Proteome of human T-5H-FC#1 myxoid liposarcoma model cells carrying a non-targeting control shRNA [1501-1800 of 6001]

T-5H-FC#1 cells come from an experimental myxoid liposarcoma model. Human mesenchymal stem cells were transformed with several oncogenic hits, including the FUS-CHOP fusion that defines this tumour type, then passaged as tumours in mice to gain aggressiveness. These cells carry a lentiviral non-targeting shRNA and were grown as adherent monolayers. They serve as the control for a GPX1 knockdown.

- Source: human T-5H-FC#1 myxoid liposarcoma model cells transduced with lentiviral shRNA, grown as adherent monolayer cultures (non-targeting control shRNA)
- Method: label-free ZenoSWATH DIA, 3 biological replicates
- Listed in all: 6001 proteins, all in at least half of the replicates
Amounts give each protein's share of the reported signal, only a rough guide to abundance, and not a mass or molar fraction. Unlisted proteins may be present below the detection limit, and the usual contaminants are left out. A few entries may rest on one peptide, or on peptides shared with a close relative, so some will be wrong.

- GPS1 COP9 signalosome complex subunit 1 | 100 ppm
- DBNL Drebrin-like protein | 100 ppm
- GMPR2 GMP reductase 2 | 100 ppm
- POLR1G DNA-directed RNA polymerase I subunit RPA34 | 100 ppm
- TMEM214 Transmembrane protein 214 | 100 ppm
- EXOSC4 Exosome complex component RRP41 | 100 ppm
- TMEM123 Porimin | 100 ppm
- DDX42 ATP-dependent RNA helicase DDX42 | 100 ppm
- PSMG1 Proteasome assembly chaperone 1 | 100 ppm
- RNMT mRNA cap guanine-N(7) methyltransferase | 100 ppm
- DPY30 Protein dpy-30 homolog | 100 ppm
- SNX6 Sorting nexin-6 | 100 ppm
- LAMB1 Laminin subunit beta-1 | 100 ppm
- EIF4A2 Eukaryotic initiation factor 4A-II | 100 ppm
- KRT18 Keratin, type I cytoskeletal 18 | 100 ppm
- FKBP9 Peptidyl-prolyl cis-trans isomerase FKBP9 | 100 ppm
- OSTF1 Osteoclast-stimulating factor 1 | 100 ppm
- DCTN5 Dynactin subunit 5 | 100 ppm
- NYX Nyctalopin | 100 ppm
- RRP9 U3 small nucleolar RNA-interacting protein 2 | 100 ppm
- PGP Glycerol-3-phosphate phosphatase | 100 ppm
- CHCHD3 MICOS complex subunit MIC19 | 100 ppm
- CTHRC1 Collagen triple helix repeat-containing protein 1 | 100 ppm
- LUC7L2 Putative RNA-binding protein Luc7-like 2 | 100 ppm
- OXCT1 Succinyl-CoA:3-ketoacid coenzyme A transferase 1, mitochondrial | 100 ppm
- MT-ND5 NADH-ubiquinone oxidoreductase chain 5 | 100 ppm
- TM9SF3 Transmembrane 9 superfamily member 3 | 100 ppm
- LZIC Protein LZIC | 100 ppm
- NCEH1 Neutral cholesterol ester hydrolase 1 | 100 ppm
- SNX1 Sorting nexin-1 | 100 ppm
- MTREX Exosome RNA helicase MTR4 | 100 ppm
- H1-2 Histone H1.2 | 100 ppm
- TCERG1 Transcription elongation regulator 1 | 100 ppm
- UBE2A Ubiquitin-conjugating enzyme E2 A | 100 ppm
- MRPL43 Large ribosomal subunit protein mL43 | 100 ppm
- FTH1 Ferritin heavy chain | 100 ppm
- AHNAK2 Protein AHNAK2 | 100 ppm
- GALNT2 Polypeptide N-acetylgalactosaminyltransferase 2 | 100 ppm
- RNF181 E3 ubiquitin-protein ligase RNF181 | 100 ppm
- PPP2R2A Serine/threonine-protein phosphatase 2A 55 kDa regulatory subunit B alpha isoform | 100 ppm
- FOSL1 Fos-related antigen 1 | 100 ppm
- PAIP1 Polyadenylate-binding protein-interacting protein 1 | 100 ppm
- SCO1 Protein SCO1 homolog, mitochondrial | 100 ppm
- CAT Catalase | 99 ppm
- PTPN12 Tyrosine-protein phosphatase non-receptor type 12 | 99 ppm
- CXCL8 Interleukin-8 | 99 ppm
- NCAPH Condensin complex subunit 2 | 99 ppm
- EIF1AD Probable RNA-binding protein EIF1AD | 99 ppm
- EBP 3-beta-hydroxysteroid-Delta(8),Delta(7)-isomerase | 99 ppm
- SDCBP Syntenin-1 | 99 ppm
- ESYT1 Extended synaptotagmin-1 | 99 ppm
- RFC4 Replication factor C subunit 4 | 99 ppm
- CTNNBL1 Beta-catenin-like protein 1 | 99 ppm
- MRTO4 mRNA turnover protein 4 homolog | 99 ppm
- UCHL3 Ubiquitin carboxyl-terminal hydrolase isozyme L3 | 98 ppm
- NIF3L1 NIF3-like protein 1 | 98 ppm
- SLC7A1 High affinity cationic amino acid transporter 1 | 98 ppm
- PLA2G4A Cytosolic phospholipase A2 | 98 ppm
- TIMP1 Metalloproteinase inhibitor 1 | 98 ppm
- ADD1 Alpha-adducin | 98 ppm
- DCAF1 DDB1- and CUL4-associated factor 1 | 98 ppm
- DNAJB11 DnaJ homolog subfamily B member 11 | 98 ppm
- WASF2 Actin-binding protein WASF2 | 98 ppm
- ELAC2 Zinc phosphodiesterase ELAC protein 2 | 98 ppm
- NPEPPS Puromycin-sensitive aminopeptidase | 97 ppm
- TMED5 Transmembrane emp24 domain-containing protein 5 | 97 ppm
- STK24 Serine/threonine-protein kinase 24 | 97 ppm
- LRP1 Prolow-density lipoprotein receptor-related protein 1 | 97 ppm
- TRMT6 tRNA (adenine(58)-N(1))-methyltransferase non-catalytic subunit TRM6 | 97 ppm
- UCK2 Uridine-cytidine kinase 2 | 97 ppm
- ADAM9 Disintegrin and metalloproteinase domain-containing protein 9 | 97 ppm
- SMC1A Structural maintenance of chromosomes protein 1A | 97 ppm
- EIF2B2 Translation initiation factor eIF2B subunit beta | 96 ppm
- KPNA1 Importin subunit alpha-5 | 96 ppm
- SF3A3 Splicing factor 3A subunit 3 | 96 ppm
- TMED4 Transmembrane emp24 domain-containing protein 4 | 96 ppm
- CDCP1 CUB domain-containing protein 1 | 96 ppm
- DNPEP Aspartyl aminopeptidase | 96 ppm
- NOP16 Nucleolar protein 16 | 96 ppm
- MOV10 Helicase MOV-10 | 96 ppm
- CTNND1 Catenin delta-1 | 96 ppm
- HACD3 Very-long-chain (3R)-3-hydroxyacyl-CoA dehydratase 3 | 96 ppm
- FARSA Phenylalanine--tRNA ligase alpha subunit | 95 ppm
- C11orf98 Uncharacterized protein C11orf98 | 95 ppm
- UBE2L6 Ubiquitin/ISG15-conjugating enzyme E2 L6 | 95 ppm
- TTN Titin | 95 ppm
- AKR7A2 Aflatoxin B1 aldehyde reductase member 2 | 95 ppm
- SRP19 Signal recognition particle 19 kDa protein | 95 ppm
- TUBA4A Tubulin alpha-4A chain | 95 ppm
- EXOSC9 Exosome complex component RRP45 | 95 ppm
- NIT1 Deaminated glutathione amidase | 95 ppm
- FAM98B Protein FAM98B | 95 ppm
- CTNNB1 Catenin beta-1 | 95 ppm
- SPARC SPARC | 95 ppm
- ZNRD2 Protein ZNRD2 | 95 ppm
- SLC25A11 Mitochondrial 2-oxoglutarate/malate carrier protein | 95 ppm
- RAB23 Ras-related protein Rab-23 | 95 ppm
- ZC3HAV1 Zinc finger CCCH-type antiviral protein 1 | 95 ppm
- TRIR Telomerase RNA component interacting RNase | 95 ppm
- FADD FAS-associated death domain protein | 94 ppm
- UVRAG UV radiation resistance-associated gene protein | 94 ppm
- RPRD1B Regulation of nuclear pre-mRNA domain-containing protein 1B | 94 ppm
- PHAX Phosphorylated adapter RNA export protein | 94 ppm
- BPNT2 Golgi-resident adenosine 3',5'-bisphosphate 3'-phosphatase | 94 ppm
- EPB41L1 Band 4.1-like protein 1 | 94 ppm, seen in 2 of 3
- EIF2AK2 Interferon-induced, double-stranded RNA-activated protein kinase | 94 ppm
- SLC16A3 Monocarboxylate transporter 4 | 94 ppm
- NPTN Neuroplastin | 94 ppm
- PTRHD1 Putative peptidyl-tRNA hydrolase PTRHD1 | 94 ppm
- PRPF6 Pre-mRNA-processing factor 6 | 93 ppm
- SAR1B Small COPII coat GTPase SAR1B | 93 ppm
- MYCBP c-Myc-binding protein | 93 ppm
- HSPB8 Heat shock protein beta-8 | 93 ppm
- USP7 Ubiquitin carboxyl-terminal hydrolase 7 | 93 ppm
- PDIA5 Protein disulfide-isomerase A5 | 93 ppm
- MTHFD2 Bifunctional methylenetetrahydrofolate dehydrogenase/cyclohydrolase, mitochondrial | 93 ppm
- CHD4 Chromodomain-helicase-DNA-binding protein 4 | 93 ppm
- CIAPIN1 Anamorsin | 93 ppm
- UQCRQ Cytochrome b-c1 complex subunit 8 | 93 ppm
- CHMP2A Charged multivesicular body protein 2a | 93 ppm
- WDR18 WD repeat-containing protein 18 | 93 ppm
- NHP2 H/ACA ribonucleoprotein complex subunit 2 | 92 ppm
- IDH3B Isocitrate dehydrogenase [NAD] subunit beta, mitochondrial | 92 ppm
- POLR2B DNA-directed RNA polymerase II subunit RPB2 | 92 ppm
- SFXN1 Sideroflexin-1 | 92 ppm
- CEBPB CCAAT/enhancer-binding protein beta | 92 ppm
- TSPAN3 Tetraspanin-3 | 92 ppm
- RP2 Protein XRP2 | 92 ppm
- XPNPEP1 Xaa-Pro aminopeptidase 1 | 92 ppm
- NPC1 NPC intracellular cholesterol transporter 1 | 92 ppm
- MBNL1 Muscleblind-like protein 1 | 92 ppm
- DYNC1LI2 Cytoplasmic dynein 1 light intermediate chain 2 | 92 ppm
- TSFM Elongation factor Ts, mitochondrial | 92 ppm
- C1D Nuclear nucleic acid-binding protein C1D | 92 ppm
- SORD Sorbitol dehydrogenase | 92 ppm
- RBM17 Splicing factor 45 | 91 ppm
- MRPL21 Large ribosomal subunit protein bL21m | 91 ppm
- HINT2 Adenosine 5'-monophosphoramidase HINT2 | 91 ppm
- RND3 Rho-related GTP-binding protein RhoE | 91 ppm
- HTATSF1 17S U2 SnRNP complex component HTATSF1 | 91 ppm
- NSDHL Sterol-4-alpha-carboxylate 3-dehydrogenase, decarboxylating | 91 ppm
- NDUFA8 NADH dehydrogenase [ubiquinone] 1 alpha subcomplex subunit 8 | 91 ppm
- NCKAP1 Nck-associated protein 1 | 91 ppm
- BID BH3-interacting domain death agonist | 91 ppm
- ME2 NAD-dependent malic enzyme, mitochondrial | 91 ppm
- PMPCB Mitochondrial-processing peptidase subunit beta | 91 ppm
- MVD Diphosphomevalonate decarboxylase | 91 ppm
- POLR1C DNA-directed RNA polymerases I and III subunit RPAC1 | 90 ppm
- ATP6V1C1 V-type proton ATPase subunit C 1 | 90 ppm
- IL1A Interleukin-1 alpha | 90 ppm
- VKORC1 Vitamin K epoxide reductase complex subunit 1 | 90 ppm
- HP1BP3 Heterochromatin protein 1-binding protein 3 | 90 ppm
- POR NADPH--cytochrome P450 reductase | 90 ppm
- MRPL46 Large ribosomal subunit protein mL46 | 90 ppm
- MAN2C1 Alpha-mannosidase 2C1 | 90 ppm
- FAM136A Protein FAM136A | 90 ppm
- NCSTN Nicastrin | 90 ppm
- SEC23IP SEC23-interacting protein | 90 ppm
- COA7 Cytochrome c oxidase assembly factor 7 | 90 ppm
- UFL1 E3 UFM1-protein ligase 1 | 90 ppm
- CKAP5 Cytoskeleton-associated protein 5 | 89 ppm
- U2SURP U2 snRNP-associated SURP motif-containing protein | 89 ppm
- ZPR1 Zinc finger protein ZPR1 | 89 ppm
- GIPC1 PDZ domain-containing protein GIPC1 | 89 ppm
- COL6A1 Collagen alpha-1(VI) chain | 89 ppm
- IFRD1 Interferon-related developmental regulator 1 | 89 ppm
- IFT27 Intraflagellar transport protein 27 homolog | 89 ppm
- ATP6V1G1 V-type proton ATPase subunit G 1 | 89 ppm
- GTF2F2 General transcription factor IIF subunit 2 | 89 ppm
- SRSF4 Serine/arginine-rich splicing factor 4 | 89 ppm
- PNPO Pyridoxine-5'-phosphate oxidase | 89 ppm
- POLDIP2 Polymerase delta-interacting protein 2 | 89 ppm
- MRFAP1 MORF4 family-associated protein 1 | 89 ppm
- ATXN10 Ataxin-10 | 89 ppm
- UBQLN1 Ubiquilin-1 | 89 ppm
- COX19 Cytochrome c oxidase assembly protein COX19 | 88 ppm
- EXOSC1 Exosome complex component CSL4 | 88 ppm
- UBA5 Ubiquitin-like modifier-activating enzyme 5 | 88 ppm
- PTGS2 Prostaglandin G/H synthase 2 | 88 ppm
- TOMM22 Mitochondrial import receptor subunit TOM22 homolog | 88 ppm
- CRK Adapter molecule crk | 88 ppm
- MAD1L1 Mitotic spindle assembly checkpoint protein MAD1 | 88 ppm
- MOGS Mannosyl-oligosaccharide glucosidase | 88 ppm
- PVR Poliovirus receptor | 88 ppm
- NUP37 Nucleoporin Nup37 | 87 ppm
- HLA-G HLA class I histocompatibility antigen, alpha chain G | 87 ppm, seen in 2 of 3
- IDE Insulin-degrading enzyme | 87 ppm
- TIMM10 Mitochondrial import inner membrane translocase subunit Tim10 | 87 ppm
- ACTR1A Alpha-centractin | 87 ppm
- SRXN1 Sulfiredoxin-1 | 87 ppm
- RAB3GAP2 Rab3 GTPase-activating protein non-catalytic subunit | 87 ppm
- TPX2 Targeting protein for Xklp2 | 87 ppm
- MRPL11 Large ribosomal subunit protein uL11m | 87 ppm
- GPD2 Glycerol-3-phosphate dehydrogenase, mitochondrial | 87 ppm
- GNPDA2 Glucosamine-6-phosphate deaminase 2 | 87 ppm
- DDX3Y ATP-dependent RNA helicase DDX3Y | 87 ppm
- APOO MICOS complex subunit MIC26 | 87 ppm
- HIBADH 3-hydroxyisobutyrate dehydrogenase, mitochondrial | 87 ppm
- STT3B Dolichyl-diphosphooligosaccharide--protein glycosyltransferase subunit STT3B | 87 ppm
- THUMPD1 THUMP domain-containing protein 1 | 87 ppm
- ARL6IP1 ADP-ribosylation factor-like protein 6-interacting protein 1 | 87 ppm
- DLGAP4 Disks large-associated protein 4 | 87 ppm
- LETM1 Mitochondrial proton/calcium exchanger protein | 86 ppm
- PPP4R1 Serine/threonine-protein phosphatase 4 regulatory subunit 1 | 86 ppm
- MRPS27 Small ribosomal subunit protein mS27 | 86 ppm
- TPP1 Tripeptidyl-peptidase 1 | 86 ppm
- XPO5 Exportin-5 | 86 ppm
- HGH1 Protein HGH1 homolog | 86 ppm
- NSUN2 RNA cytosine C(5)-methyltransferase NSUN2 | 86 ppm
- SNRNP40 U5 small nuclear ribonucleoprotein 40 kDa protein | 86 ppm
- MARCKSL1 MARCKS-related protein | 86 ppm
- COPS2 COP9 signalosome complex subunit 2 | 86 ppm
- NUCB1 Nucleobindin-1 | 86 ppm
- DHX36 ATP-dependent DNA/RNA helicase DHX36 | 85 ppm
- NUP155 Nuclear pore complex protein Nup155 | 85 ppm
- SEMA4D Semaphorin-4D | 85 ppm, seen in 2 of 3
- ARL2 ADP-ribosylation factor-like protein 2 | 85 ppm
- COPS4 COP9 signalosome complex subunit 4 | 85 ppm
- RFC2 Replication factor C subunit 2 | 85 ppm
- NUMA1 Nuclear mitotic apparatus protein 1 | 85 ppm
- MORC3 MORC family CW-type zinc finger protein 3 | 85 ppm
- AP2A1 AP-2 complex subunit alpha-1 | 85 ppm
- ADSL Adenylosuccinate lyase | 85 ppm
- DCK Deoxycytidine kinase | 85 ppm
- PPIL3 Peptidyl-prolyl cis-trans isomerase-like 3 | 85 ppm
- PPIC Peptidyl-prolyl cis-trans isomerase C | 85 ppm
- AP1B1 AP-1 complex subunit beta-1 | 85 ppm
- AASDHPPT L-aminoadipate-semialdehyde dehydrogenase-phosphopantetheinyl transferase | 85 ppm
- RRP12 RRP12-like protein | 85 ppm
- NUP54 Nucleoporin p54 | 85 ppm
- EMC1 ER membrane protein complex subunit 1 | 85 ppm
- NEK7 Serine/threonine-protein kinase Nek7 | 84 ppm
- H1-3 Histone H1.3 | 84 ppm
- BICD2 Protein bicaudal D homolog 2 | 84 ppm
- AHCYL1 S-adenosylhomocysteine hydrolase-like protein 1 | 84 ppm
- VPS25 Vacuolar protein-sorting-associated protein 25 | 84 ppm
- CDC123 Translation initiation factor eIF2 assembly protein | 84 ppm
- AP3B1 AP-3 complex subunit beta-1 | 84 ppm
- SNRNP200 U5 small nuclear ribonucleoprotein 200 kDa helicase | 84 ppm
- GOLT1B Vesicle transport protein GOT1B | 84 ppm
- EEA1 Early endosome antigen 1 | 84 ppm
- PRPF31 U4/U6 small nuclear ribonucleoprotein Prp31 | 84 ppm
- EHD1 EH domain-containing protein 1 | 84 ppm
- UBAP2 Ubiquitin-associated protein 2 | 84 ppm
- DCTN1 Dynactin subunit 1 | 84 ppm
- IDH2 Isocitrate dehydrogenase [NADP], mitochondrial | 84 ppm
- MSH2 DNA mismatch repair protein Msh2 | 83 ppm
- SERF2 Small EDRK-rich factor 2 | 83 ppm
- ACIN1 Apoptotic chromatin condensation inducer in the nucleus | 83 ppm
- FTO Alpha-ketoglutarate-dependent dioxygenase FTO | 83 ppm
- RBBP9 Serine hydrolase RBBP9 | 83 ppm
- PTTG1IP Pituitary tumor-transforming gene 1 protein-interacting protein | 83 ppm
- IDH3A Isocitrate dehydrogenase [NAD] subunit alpha, mitochondrial | 83 ppm
- RNF114 E3 ubiquitin-protein ligase RNF114 | 83 ppm
- ACTL6A Actin-like protein 6A | 83 ppm
- PRPS2 Ribose-phosphate pyrophosphokinase 2 | 83 ppm
- MYOF Myoferlin | 83 ppm
- ZNF706 Zinc finger protein 706 | 83 ppm
- RAB3B Ras-related protein Rab-3B | 83 ppm
- NUMB Protein numb homolog | 83 ppm
- DCTN4 Dynactin subunit 4 | 83 ppm
- PPIL4 Peptidyl-prolyl cis-trans isomerase-like 4 | 82 ppm
- IST1 IST1 homolog | 82 ppm
- MRPL44 Large ribosomal subunit protein mL44 | 82 ppm
- SUPT5H Transcription elongation factor SPT5 | 82 ppm
- COPS3 COP9 signalosome complex subunit 3 | 82 ppm
- TUBB2A Tubulin beta-2A chain | 82 ppm
- MCF2L Guanine nucleotide exchange factor DBS | 82 ppm
- BAX Apoptosis regulator BAX | 82 ppm
- CLPTM1 Putative lipid scramblase CLPTM1 | 82 ppm
- COMMD9 COMM domain-containing protein 9 | 82 ppm
- HCFC1 Host cell factor 1 | 82 ppm
- LRSAM1 E3 ubiquitin-protein ligase LRSAM1 | 82 ppm
- GJA1 Gap junction alpha-1 protein | 82 ppm
- DNAJC2 DnaJ homolog subfamily C member 2 | 82 ppm
- COPS8 COP9 signalosome complex subunit 8 | 82 ppm
- BIN1 Myc box-dependent-interacting protein 1 | 82 ppm
- SORBS3 Vinexin | 82 ppm
- TES Testin | 81 ppm
- UBE2H Ubiquitin-conjugating enzyme E2 H | 81 ppm
- PLRG1 Pleiotropic regulator 1 | 81 ppm
- AKR1E2 1,5-anhydro-D-fructose reductase | 81 ppm, seen in 2 of 3
- ARFGAP1 ADP-ribosylation factor GTPase-activating protein 1 | 81 ppm
- RFC3 Replication factor C subunit 3 | 81 ppm
- NDUFA10 NADH dehydrogenase [ubiquinone] 1 alpha subcomplex subunit 10, mitochondrial | 81 ppm
- ANXA4 Annexin A4 | 81 ppm
- ROMO1 Reactive oxygen species modulator 1 | 81 ppm
- RAI14 Ankycorbin | 81 ppm
- MBOAT7 Membrane-bound acylglycerophosphatidylinositol O-acyltransferase MBOAT7 | 81 ppm
- DNM2 Dynamin-2 | 81 ppm
- GNL3 Guanine nucleotide-binding protein-like 3 | 80 ppm
- NUCB2 Nucleobindin-2 | 80 ppm
- PDCD6 Programmed cell death protein 6 | 80 ppm
- NOP2 28S rRNA (cytosine(4447)-C(5))-methyltransferase | 80 ppm
- CHMP2B Charged multivesicular body protein 2b | 80 ppm
- SRRM1 Serine/arginine repetitive matrix protein 1 | 80 ppm
- KLC1 Kinesin light chain 1 | 80 ppm
- TNPO1 Transportin-1 | 80 ppm
- LPP Lipoma-preferred partner | 80 ppm
- MRPL20 Large ribosomal subunit protein bL20m | 80 ppm